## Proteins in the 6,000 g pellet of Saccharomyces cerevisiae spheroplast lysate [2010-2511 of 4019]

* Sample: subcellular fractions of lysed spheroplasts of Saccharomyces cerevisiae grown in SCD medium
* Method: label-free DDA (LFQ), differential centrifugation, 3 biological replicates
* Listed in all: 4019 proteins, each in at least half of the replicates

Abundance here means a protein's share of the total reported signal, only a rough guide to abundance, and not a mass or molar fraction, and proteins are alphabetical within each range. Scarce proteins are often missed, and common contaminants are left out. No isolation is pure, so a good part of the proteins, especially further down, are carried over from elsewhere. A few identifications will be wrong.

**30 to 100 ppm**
Adenine deaminase (AAH1); Alanine/arginine aminopeptidase (AAP1); Phosphoribosylaminoimidazole-succinocarboxamide synthase (ADE1); Bifunctional purine biosynthesis protein ADE16 (ADE16); Phosphoribosylaminoimidazole carboxylase (ADE2); Altered inheritance of mitochondria protein 18, mitochondrial (AIM18); Altered inheritance of mitochondria protein 36, mitochondrial (AIM36); Altered inheritance of mitochondria protein 41, mitochondrial (AIM41); Actin-interacting protein 1 (AIP1); Probable palmitoyltransferase AKR2 (AKR2); Dol-P-Man:Man(5)GlcNAc(2)-PP-Dol alpha-1,3-mannosyltransferase (ALG3); Serine/threonine-protein kinase Haspin homolog ALK1 (ALK1); Aspartyl aminopeptidase 4 (APE4); AP-1 complex subunit beta-1 (APL2); AP-1 complex subunit gamma-1 (APL4); AP-3 complex subunit delta (APL5); Apurinic-apyrimidinic endonuclease 1 (APN1); AP-1 complex subunit sigma-1 (APS1); N-terminal acetyltransferase A complex catalytic subunit ARD1 (ARD1); ADP-ribosylation factor 2 (ARF2); Probable NADPH:adrenodoxin oxidoreductase, mitochondrial (ARH1); ADP-ribosylation factor-like protein 1 (ARL1); Transcriptional activator ARO80 (ARO80); Alcohol O-acetyltransferase 1 (ATF1); Autophagy-related protein 11 (ATG11); Putative lipase ATG15 (ATG15); Sterol 3-beta-glucosyltransferase (ATG26); Mitofissin (ATG44).
Protein ATP11, mitochondrial (ATP11); Protein ATP12, mitochondrial (ATP12); Protein BCH1 (BCH1); Serine/threonine-protein kinase BCK1/SLK1/SSP31 (BCK1); (R,R)-butanediol dehydrogenase (BDH1); Trafficking protein particle complex subunit BET3 (BET3); Mitotic check point protein BFA1 (BFA1); Protein BIG1 (BIG1); Biotin synthase, mitochondrial (BIO2); 3-hydroxyanthranilate 3,4-dioxygenase (BNA1); BolA-like protein 2 (BOL2); BolA-like protein 3 (BOL3); GPI inositol-deacylase (BST1); Mitotic check point protein BUB2 (BUB2); Ubiquitin ligase-binding protein BUL1 (BUL1); Ubiquitin ligase-binding protein BUL2 (BUL2); Chromatin assembly factor 1 subunit B (CAC2); Protein CAF40 (CAF40); Arginase (CAR1); Nuclear cap-binding protein subunit 2 (CBC2); Centromere DNA-binding protein complex CBF3 subunit A (CBF2); Cytochrome B pre-mRNA-processing protein 6 (CBP6); CCA tRNA nucleotidyltransferase, mitochondrial (CCA1); Superoxide dismutase 1 copper chaperone (CCS1); Hsp90 co-chaperone Cdc37 (CDC37); Cell cycle serine/threonine-protein kinase CDC5/MSD2 (CDC5); Phospholipid-transporting ATPase accessory subunit CDC50 (CDC50); Protein phosphatase PP2A regulatory subunit B (CDC55).
Cell division control protein 73 (CDC73); mRNA-capping enzyme subunit alpha (CEG1); Chitin synthase export chaperone (CHS7); Cyclin-dependent kinases regulatory subunit (CKS1); COX assembly mitochondrial protein 2 (CMC2); Calnexin homolog (CNE1); Hsp70/Hsp90 co-chaperone CNS1 (CNS1); Cytochrome c oxidase assembly factor 1 (COA1); Atypical kinase COQ8, mitochondrial (COQ8); Protein COS9 (COS9); Cytochrome c oxidase assembly protein COX14 (COX14); Peptidyl-prolyl cis-trans isomerase CPR4 (CPR4); Peptidyl-prolyl cis-trans isomerase CYP8 (CPR8); Exportin-1 (CRM1); Protein CSF1 (CSF1); Exosome complex component CSL4 (CSL4); RNA polymerase-associated protein CTR9 (CTR9); Cu(2+) suppressing and bleomycin sensitive protein 1 (CUB1); Ubiquitin-binding protein CUE5 (CUE5); General transcriptional corepressor CYC8 (CYC8); Cell cycle protein kinase DBF2 (DBF2); Serine/threonine-protein kinase DBF20 (DBF20); ATP-dependent RNA helicase DBP10 (DBP10); Deoxycytidylate deaminase (DCD1); Broad-range acid phosphatase DET1 (DET1); Mitochondrial dicarboxylate transporter (DIC1); Down-regulator of invasive growth 1 (DIG1); Exosome complex exonuclease DIS3 (DIS3).
E3 ubiquitin-protein ligase DMA2 (DMA2); Probable phospholipid-transporting ATPase DNF3 (DNF3); Protein DOM34 (DOM34); DNA polymerase epsilon subunit B (DPB2); 2-(3-amino-3-carboxypropyl)histidine synthase subunit 2 (DPH2); Nonsense-mediated mRNA decay factor EBS1 (EBS1); Protein ECM19 (ECM19); Protein ECM21 (ECM21); Glutathione hydrolase proenzyme (ECM38); Protein-lysine N-methyltransferase EFM1 (EFM1); Small ribosomal subunit protein mS47 (EHD3); Elongator complex protein 2 (ELP2); Protein EMP46 (EMP46); Epsin-1 (ENT1); Epsin-2 (ENT2); Epsin-4 (ENT4); SRP-independent targeting protein 2 (ENV10); Mevalonate kinase (ERG12); Mitochondrial FAD-linked sulfhydryl oxidase ERV1 (ERV1); Flavin adenine dinucleotide synthase (FAD1); Ferulic acid decarboxylase 1 (FDC1); Hsp70 nucleotide exchange factor FES1 (FES1); Mitochondrial fission 1 protein (FIS1); Fork head protein homolog 2 (FKH2); Uncharacterized mitochondrial membrane protein FMP10 (FMP10); Protein FMP25, mitochondrial (FMP25); Protein FMP27, mitochondrial (FMP27); DNA replication fork-blocking protein FOB1 (FOB1).
Folic acid synthesis protein FOL1 (FOL1); Flippase kinase 1 (FPK1); Fumarate reductase 1 (FRD1); ATP-dependent helicase FUN30 (FUN30); Mitofusin FZO1 (FZO1); GPI transamidase component GAB1 (GAB1); Transcriptional regulatory protein GAT1 (GAT1); Glycerol 2-dehydrogenase (NADP(+)) (GCY1); Anion/proton exchange transporter GEF1 (GEF1); Prefoldin subunit 4 (GIM3); Prefoldin subunit 2 (GIM4); Prefoldin subunit 5 (GIM5); GLC7-interacting protein 4 (GIP4); Protein GIR2 (GIR2); Glucokinase-1 (GLK1); ADP-ribosylation factor GTPase-activating protein GLO3 (GLO3); Guanine nucleotide-binding protein alpha-2 subunit (GPA2); Glycerophosphocholine acyltransferase 1 (GPC1); GPI mannosyltransferase 1 (GPI14); Glycerol-1-phosphate phosphohydrolase 2 (GPP2); Monothiol glutaredoxin-4 (GRX4); GTP-binding protein GTR1 (GTR1); GTP-binding protein GTR2 (GTR2); Membrane-bound O-acyltransferase GUP1 (GUP1); GPI-anchored wall transfer protein 1 (GWT1); GTPase-activating protein GYP5 (GYP5); GTPase-activating protein GYP8 (GYP8); Inosine triphosphate pyrophosphatase (HAM1).
Elongation factor 1 alpha-like protein (HBS1); Histone deacetylase HDA1 (HDA1); Uroporphyrinogen-III synthase (HEM4); HMG2-induced ER-remodeling protein 1 (HER1); Histone transcription regulator 3 (HIR3); Histidinol-phosphate aminotransferase (HIS5); Heme-binding protein HMX1 (HMX1); D-amino-acid N-acetyltransferase HPA3 (HPA3); Serine/arginine (SR)-type shuttling mRNA binding protein HRB1 (HRB1); Heat shock transcription factor (HSF1); U2 snRNP component HSH155 (HSH155); Probable serine/threonine-protein kinase HSL1 (HSL1); SVP1-like protein 2 (HSV2); High temperature lethal protein 1 (HTL1); Hexokinase-1 (HXK1); Intermediate cleaving peptidase 55 (ICP55); Large ribosomal subunit protein mL49 (IMG2); Probable alcohol acetyltransferase (IMO32); Inner membrane assembly complex subunit 17 (INA17); Polyphosphatidylinositol phosphatase INP52 (INP52); ISWI one complex protein 4 (IOC4); Inositolphosphotransferase 1 (IPT1); Inhibitory regulator protein IRA1 (IRA1); Iron sulfur cluster assembly protein 1, mitochondrial (ISU1); Iron sulfur cluster assembly protein 2, mitochondrial (ISU2); Intrastrand cross-link recognition protein (IXR1); WD repeat-containing protein JIP5 (JIP5); tRNA N6-adenosine threonylcarbamoyltransferase (KAE1).
Importin subunit beta-2 (KAP104); Kelch repeat-containing protein 1 (KEL1); Kelch repeat-containing protein 3 (KEL3); K(+)/H(+) antiporter 1 (KHA1); Serine/threonine protein kinase KIN1 (KIN1); Serine/threonine-protein kinase KIN2 (KIN2); Serine/threonine-protein kinase KIN4 (KIN4); Protein-toxin resistance protein KTD1 (KTD1); Probable mannosyltransferase KTR7 (KTR7); Clathrin adapter accessory protein LAA2 (LAA2); Lipid droplet hydrolase 1 (LDH1); Lipid droplet organization protein LDO45 (LDO45); PX domain-containing protein LEC1 (LEC1); ELMO family protein LMO1 (LMO1); Large subunit GTPase 1 (LSG1); Low molecular weight phosphotyrosine protein phosphatase (LTP1); Protein LTV1 (LTV1); Inner membrane mitoribosome receptor MBA1, mitochondrial (MBA1); DNA replication licensing factor MCM4 (MCM4); Minichromosome maintenance protein 5 (MCM5); DNA replication licensing factor MCM6 (MCM6); DNA replication licensing factor MCM7 (MCM7); ABC1 family protein MCP2 (MCP2); Mitochondrial distribution and morphology protein 10 (MDM10); Mitochondrial distribution and morphology protein 35 (MDM35); Ammonium transporter MEP1 (MEP1/MEP3); Methylenetetrahydrofolate reductase 2 (MET13); 3'(2'),5'-bisphosphate nucleotidase (MET22).
Monoacylglycerol lipase (MGL2); Mitochondrial inner membrane i-AAA protease supercomplex subunit MGR1 (MGR1); Mitochondrial inner membrane i-AAA protease supercomplex subunit MGR3 (MGR3); Large ribosomal subunit protein mL67 (MHR1); MICOS complex subunit MIC10 (MIC10); MICOS complex subunit MIC12 (MIC12); S-methylmethionine permease 1 (MMP1); ER degradation-enhancing alpha-mannosidase-like protein 1 (MNL1); Putative endoplasmic reticulum mannosidase MNL2 (MNL2); Alpha-1,3-mannosyltransferase MNT3 (MNT3); CBK1 kinase activator protein MOB2 (MOB2); Transcriptional activator/repressor MOT3 (MOT3); ATP-dependent RNA helicase MRH4, mitochondrial (MRH4); Small ribosomal subunit protein bS21m (MRP21); Small ribosomal subunit protein bS1m (MRP51); Uncharacterized protein MRP8 (MRP8); Large ribosomal subunit protein uL15m (MRPL10); Large ribosomal subunit protein uL10m (MRPL11); Large ribosomal subunit protein uL16m (MRPL16); Large ribosomal subunit protein bL28m (MRPL24); Large ribosomal subunit protein mL59 (MRPL25); Large ribosomal subunit protein mL40 (MRPL28); Large ribosomal subunit protein mL54 (MRPL37); Large ribosomal subunit protein uL14m (MRPL38); Large ribosomal subunit protein mL43 (MRPL51); Large ribosomal subunit protein uL6m (MRPL6); Large ribosomal subunit protein uL3m (MRPL9); MIOREX complex component 12 (MRX12).
Probable zinc transporter MSC2 (MSC2); Aspartate--tRNA ligase, mitochondrial (MSD1); Protein MSO1 (MSO1); Multicopy suppressor of SEC21 protein 28 (MST28/MST27); Tryptophan--tRNA ligase, mitochondrial (MSW1); Maintenance of telomere capping protein 5 (MTC5); Splicing factor MUD2 (MUD2); Myosin-1 (MYO1); Myosin-4 (MYO4); N-terminal acetyltransferase A complex subunit NAT1 (NAT1); NAP1-binding protein (NBP1); Non-histone protein 10 (NHP10); Inner kinetochore subunit NKP1 (NKP1); Glycylpeptide N-tetradecanoyltransferase (NMT1); Protein NNF2 (NNF2); Nucleolar complex protein 4 (NOC4); 60S ribosome subunit biogenesis protein NOP8 (NOP8); Phosphatidylglycerol/phosphatidylinositol transfer protein (NPC2); Ectonucleotide pyrophosphatase/phosphodiesterase 1 (NPP1); Non-structural maintenance of chromosome element 3 (NSE3); Non-structural maintenance of chromosome element 5 (NSE5); Nucleoporin NUP42 (NUP42); Origin recognition complex subunit 5 (ORC5); Prefoldin subunit 3 (PAC10); PAN2-PAN3 deadenylation complex subunit PAN3 (PAN3); 2-dehydropantoate 2-reductase (PAN5); Transcription factor PDR1 (PDR1); ATP-dependent permease PDR12 (PDR12).
Phosphatidylinositol transfer protein PDR17 (PDR17); Sister chromatid cohesion protein PDS5 (PDS5); Protein PEA2 (PEA2); Peflin (PEF1); Protein PER1 (PER1); Peroxisomal membrane protein PEX29 (PEX29); Palmitoyltransferase PFA4 (PFA4); Prefoldin subunit 1 (PFD1); 4-nitrophenylphosphatase (PHO13); Regulatory protein PHO2 (PHO2); Dolichyl-phosphate-mannose--protein mannosyltransferase 5 (PMT5); Pentamidine resistance factor, mitochondrial (PNT1); DNA polymerase delta catalytic subunit (POL3); Pore membrane protein of 33 kDa (POM33); Non-selective voltage-gated ion channel 2 (POR2); NADH kinase POS5, mitochondrial (POS5); Inorganic pyrophosphatase, mitochondrial (PPA2); Serine/threonine-protein phosphatase PP2A-1 catalytic subunit (PPH21); Serine/threonine-protein phosphatase PP2A-2 catalytic subunit (PPH22); Pheromone-regulated membrane protein 8 (PRM8/PRM9); Glutamate 5-kinase (PRO1); Pre-mRNA-processing factor 19 (PRP19); Serine/threonine-protein kinase PRR1 (PRR1); Protein PSP1 (PSP1); Phosphatase PSR1 (PSR1); Pre-tRNA-processing protein PTA1 (PTA1); Protein phosphatase 2C homolog 2 (PTC2); [Pyruvate dehydrogenase [acetyl-transferring]]-phosphatase 1, mitochondrial (PTC5).
tRNA pseudouridine synthase 4 (PUS4); Peroxisomal protein 2 (PXP2); General transcription and DNA repair factor IIH helicase subunit XPD/RAD3 (RAD3); Trans-acting factor D (RAF1); Respiratory supercomplex factor 1, mitochondrial (RCF1); Serine/threonine-protein kinase RCK2 (RCK2); DNA repair and recombination protein RDH54 (RDH54); RNA end formation protein 2 (REF2); Cytoplasmic 60S subunit biogenesis factor REI1 (REI1); Regulator of free ubiquitin chains 1 (RFU1); Rho-type GTPase-activating protein 1 (RGA1); GTP-binding protein RHO4 (RHO4); pH-response regulator protein palA/RIM20 (RIM20); Ribose-5-phosphate isomerase (RKI1); Large ribosomal subunit protein uL2m (RML2); Protein arginine N-methyltransferase 2 (RMT2); RNA exonuclease 1 (RNH70); ATP-dependent RNA helicase ROK1 (ROK1); RHO1 GDP-GTP exchange protein 2 (ROM2); DNA-directed RNA polymerase I subunit RPA14 (RPA14); DNA-directed RNA polymerase II subunit RPB3 (RPB3); DNA-directed RNA polymerase II subunit RPB7 (RPB7); DNA-directed RNA polymerase III subunit RPC9 (RPC17); Ribosome quality control complex subunit 2 (RQC2); RQC trigger complex subunit RQT4 (RQT4); Ribosome-recycling factor, mitochondrial (RRF1); Ribosomal RNA-processing protein 14 (RRP14); Ribosomal RNA-processing protein 17 (RRP17).
Exosome complex component RRP40 (RRP40); Chromatin structure-remodeling complex subunit RSC1 (RSC1); Small ribosomal subunit protein bS18m (RSM18); Small ribosomal subunit protein mS33 (RSM27); Retrograde regulation protein 2 (RTG2); NEDD8-like protein RUB1 (RUB1); GTPase-activating protein SAC7 (SAC7); Sorting assembly machinery 35 kDa subunit (SAM35); Sorting assembly machinery 37 kDa subunit (SAM37); Sorting assembly machinery 50 kDa subunit (SAM50); Serine/threonine-protein kinase HAL4/SAT4 (SAT4); Steryl acetyl hydrolase 1 (SAY1); Sister chromatid cohesion protein 2 (SCC2); Protein SCO2, mitochondrial (SCO2); Probable family 17 glucosidase SCW10 (SCW10); Succinate dehydrogenase assembly factor 3, mitochondrial (SDH7); Succinate dehydrogenase assembly factor 4, mitochondrial (SDH8); Ribosome maturation protein SDO1 (SDO1); Protein SDS23 (SDS23); SEH-associated protein 4 (SEA4); COPII coat assembly protein SEC16 (SEC16); Dolichol kinase (SEC59); Exocyst complex component SEC6 (SEC6); ADP-ribosylation factor guanine nucleotide-exchange factor SEC7 (SEC7); Eisosome protein SEG1 (SEG1); tRNA-splicing endonuclease subunit SEN34 (SEN34); SET domain-containing protein 3 (SET3); S-(hydroxymethyl)glutathione dehydrogenase (SFA1).
SED5-binding protein 2 (SFB2); Protein arginine N-methyltransferase SFM1 (SFM1); Protein transport protein SFT1 (SFT1); SAGA complex subunit SGF73 (SGF73); Sedoheptulose 1,7-bisphosphatase (SHB17); SWI5-dependent HO expression protein 3 (SHE3); UBX domain-containing protein 1 (SHP1); Cytochrome oxidase assembly protein SHY1 (SHY1); SNF1 protein kinase subunit beta-1 (SIP1); NAD-dependent histone deacetylase SIR2 (SIR2); Regulatory protein SIR3 (SIR3); Siderophore iron transporter 1 (SIT1); Suppressor of lethality of KEX2 GAS1 double null mutant protein 1 (SKG1); Protein SKG6 (SKG6); Antiviral helicase SKI2 (SKI2); Antiviral protein SKI8 (SKI8); RQC trigger complex helicase SLH1 (SLH1); Osmosensing histidine protein kinase SLN1 (SLN1); Uncharacterized protein SLP1 (SLP1); Structural maintenance of chromosomes protein 2 (SMC2); Structural maintenance of chromosomes protein 5 (SMC5); Structural maintenance of chromosomes protein 6 (SMC6); Small nuclear ribonucleoprotein Sm D1 (SMD1); Small nuclear ribonucleoprotein Sm D2 (SMD2); Small nuclear ribonucleoprotein Sm D3 (SMD3); Protein SMY2 (SMY2); Transcription regulatory protein SNF12 (SNF12); Transcription regulatory protein SNF2 (SNF2).
Protein SPA2 (SPA2); ATP-dependent rRNA helicase SPB4 (SPB4); S-adenosylmethionine decarboxylase proenzyme (SPE2); Phosphatidylinositol N-acetylglucosaminyltransferase GPI3 subunit (SPT14); Transcription elongation factor SPT6 (SPT6); Mediator of RNA polymerase II transcription subunit 17 (SRB4); Lethal(2) giant larvae protein homolog SRO77 (SRO77); Protein SSH4 (SSH4); Serine/threonine-protein kinase STE11 (STE11); Dipeptidyl aminopeptidase A (STE13); A-factor-processing enzyme (STE23); Alpha-factor-transporting ATPase (STE6); F(1)-ATPase inhibitor STF1, mitochondrial (STF1); Nuclear cap-binding protein complex subunit 1 (STO1); Protein STU2 (STU2); RNA polymerase II transcriptional coactivator SUB1 (SUB1); Suppressor of mar1-1 protein (SUM1); Probable secreted beta-glucosidase SUN4 (SUN4); SAGA complex subunit SUS1 (SUS1); COMPASS component SWD2 (SWD2); SWI/SNF complex subunit SWI3 (SWI3); Importin beta SMX1 (SXM1); SMY2 homolog 2 (SYH1); Synchronized import protein 1 (SYO1); SAGA complex/transcription factor TFIID complex subunit TAF10 (TAF10); Transcription initiation factor TFIID subunit 11 (TAF11); Transcription initiation factor TFIID subunit 2 (TAF2); Transcription initiation factor TFIID subunit 4 (TAF4).
Transcription initiation factor TFIID subunit 8 (TAF8); Protein TBF1 (TBF1); Peroxisomal acyl-coenzyme A thioester hydrolase 1 (TES1); General transcription and DNA repair factor IIH subunit TFB1 (TFB1); General transcription and DNA repair factor IIH subunit TFB5 (TFB5); Triacylglycerol lipase 3 (TGL3); t-SNARE affecting a late Golgi compartment protein 1 (TLG1); t-SNARE affecting a late Golgi compartment protein 2 (TLG2); Protein TMA108 (TMA108); Translation machinery-associated protein 16 (TMA16); Protein TMA23 (TMA23); Transmembrane 9 superfamily member 3 (TMN3); Transcriptional regulatory protein TOD6 (TOD6); Serine/threonine-protein kinase TOR2 (TOR2); cAMP-dependent protein kinase type 2 (TPK2); cAMP-dependent protein kinase type 3 (TPK3); Polyamine transporter 4 (TPO4); Polyamine transporter TPO5 (TPO5); Alpha,alpha-trehalose-phosphate synthase [UDP-forming] 56 kDa subunit (TPS1); Trehalose synthase complex regulatory subunit TPS3 (TPS3); tRNA ligase (TRL1); Anthranilate phosphoribosyltransferase (TRP4); Trafficking protein particle complex II-specific subunit 120 (TRS120); Trafficking protein particle complex subunit 20 (TRS20); Trafficking protein particle complex subunit 31 (TRS31); Trafficking protein particle complex subunit 33 (TRS33); TEL2-interacting protein 1 (TTI1); Thiosulfate sulfurtransferase TUM1 (TUM1).
General transcriptional corepressor TUP1 (TUP1); Golgi apparatus membrane protein TVP23 (TVP23); Transposon Ty1-H Gag-Pol polyprotein (TY1B-H); Transposon Ty2-GR1 Gag-Pol polyprotein (TY2B-GR1); Ubiquitin-conjugating enzyme E2 1 (UBC1); Ubiquitin carboxyl-terminal hydrolase 10 (UBP10); Ubiquitin carboxyl-terminal hydrolase 15 (UBP15); Ubiquitin carboxyl-terminal hydrolase 2 (UBP2); E3 ubiquitin-protein ligase UBR1 (UBR1); Mitochondrial fusion and transport protein UGO1 (UGO1); Uridylate kinase (URA6); Transcriptional regulator URE2 (URE2); Ribosome biogenesis protein UTP30 (UTP30); Small ribosomal subunit protein uS3m (VAR1); Vacuolar protein sorting-associated protein 3 (VPS3); Vacuolar protein sorting-associated protein 4 (VPS4); Vacuolar protein sorting-associated protein 45 (VPS45); Vacuolar protein sorting-associated protein 5 (VPS5); Vacuolar protein sorting-associated protein 54 (VPS54); Vacuolar protein-sorting-associated protein 60 (VPS60); Vacuolar protein sorting-associated protein 68 (VPS68); Vacuolar protein sorting-associated protein 74 (VPS74); Vacuolar protein sorting-associated protein 8 (VPS8); RNA-binding protein VTS1 (VTS1); AP-1-like transcription factor YAP1 (YAP1); Clathrin coat assembly protein AP180B (YAP1802); UPF0642 protein YBL028C (YBL028C); Pyridoxal phosphate homeostasis protein (YBL036C).
Uncharacterized protein YBR085C-A (YBR085C-A); Uncharacterized membrane protein YBR220C (YBR220C); Probable metabolite transport protein YBR241C (YBR241C); Condensin complex subunit 3 (YCG1); UPF0743 protein YCR087C-A (YCR087C-A); Condensin complex subunit 1 (YCS4); Putative carboxymethylenebutenolidase (YDL086W); Uncharacterized protein YDL157C, mitochondrial (YDL157C); FAS1 domain-containing protein YDR262W (YDR262W); Sterol esterase 1 (YEH1); Uncharacterized protein YEL043W (YEL043W); Ankyrin repeat-containing protein YGL242C (YGL242C); Uncharacterized GTP-binding protein YGR210C (YGR210C); Uncharacterized isomerase YHI9 (YHI9); Uncharacterized protein YHR097C (YHR097C); Uncharacterized protein YHR127W (YHR127W); Uncharacterized protein YIL161W (YIL161W); Protein transport protein YIP1 (YIP1); Protein YIP5 (YIP5); Uncharacterized protein YJL049W (YJL049W); LOG family protein YJL055W (YJL055W); Prefoldin subunit 6 (YKE2); IML2-like protein YKR018C (YKR018C); Putative uncharacterized protein YLR173W (YLR173W); Uncharacterized protein YLR257W (YLR257W); Carrier protein YMC2, mitochondrial (YMC2); Mitochondrial escape protein 2 (YME2); Uncharacterized protein YMR074C (YMR074C).
WD repeat-containing protein YMR102C (YMR102C); Putative methyltransferase YMR310C (YMR310C); Uncharacterized protein YMR315W (YMR315W); Golgi apyrase (YND1); Nucleoside diphosphate kinase (YNK1); Uncharacterized protein YNL050C (YNL050C); Vacuolar membrane protein YNL058C (YNL058C); Uncharacterized transporter YNL095C (YNL095C); Uncharacterized protein YNL193W (YNL193W); Phospholipid-transporting ATPase accessory subunit CRF1 (YNR048W); Uncharacterized protein YOR020W-A (YOR020W-A); Uncharacterized hydrolase YOR131C (YOR131C); Phosphorelay intermediate protein YPD1 (YPD1); Putative sulfate transporter YPR003C (YPR003C); Uncharacterized mitochondrial outer membrane protein YPR098C (YPR098C); Aspartic proteinase yapsin-7 (YPS7); ADP-ribose pyrophosphatase (YSA1); Endoribonuclease YSH1 (YSH1); Membrane-anchored lipid-binding protein YSP2 (YSP2); Probable 26S proteasome subunit YTA6 (YTA6); ATPase histone chaperone YTA7 (YTA7); Probable mannosyltransferase YUR1 (YUR1); Tyrosine-protein phosphatase YVH1 (YVH1); Mitochondrial protein import protein ZIM17 (ZIM17); Protein ZRG17 (ZRG17); Zinc-regulated transporter 2 (ZRT2).